VPS26B (Uncharacterized protein) in Gallus gallus

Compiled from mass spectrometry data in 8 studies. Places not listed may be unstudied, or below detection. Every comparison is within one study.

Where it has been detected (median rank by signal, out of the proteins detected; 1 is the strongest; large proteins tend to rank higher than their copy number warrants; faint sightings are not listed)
brain | rank 1200 of 6300 (1 study)
DT40 cells | rank 1500 of 6100 (1 study)
midbrain | rank 2200 of 5800 (1 study)
bursa of Fabricius (Gallus gallus with Reticuloendotheliosis virus) | rank 2300 of 5600 (1 study)
chondrogenic micromass culture | rank 2800 of 5900 (1 study)
liver | rank 3600 of 5300 (1 study)

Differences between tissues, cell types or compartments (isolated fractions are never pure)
migrasomes (collagen) vs cell body — Gallus gallus embryo cells — 1.4x lower (n=3)
migrasomes (trypsin) vs cell body — Gallus gallus embryo cells — 1.6x lower (n=2)

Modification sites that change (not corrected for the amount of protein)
S304 phosphorylation (F1NPH4): 4 h incubation at 37.8 °C vs diapause — chicken embryos (blastoderm) — 1.9x lower (n=3)